# Trypanosoma cruzi TCDM_07669 Mitogen-activated protein kinase [V5DA09]

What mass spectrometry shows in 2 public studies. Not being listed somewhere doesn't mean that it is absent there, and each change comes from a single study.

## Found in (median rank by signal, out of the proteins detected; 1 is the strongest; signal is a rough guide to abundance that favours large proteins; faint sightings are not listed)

* cultured cells (Trypanosoma cruzi with Rattus norvegicus): #590 of 3100 (1 study)
* cultured cells: #910 of 3400 (2 studies, 780 to 1000)

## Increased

* Trypanosoma cruzi Sylvio X10 amastigotes purified from infected H9-C2 cardiomyocyte cultures vs Trypanosoma cruzi Sylvio X10 epimastigotes from axenic culture; amastigotes vs epimastigotes: 1.9-fold (n=4)
* Trypanosoma cruzi Sylvio X10 cell culture-derived trypomastigotes from infected H9-C2 cardiomyocyte cultures vs Trypanosoma cruzi Sylvio X10 epimastigotes from axenic culture; cell-derived trypomastigotes vs epimastigotes: 1.7-fold (n=4)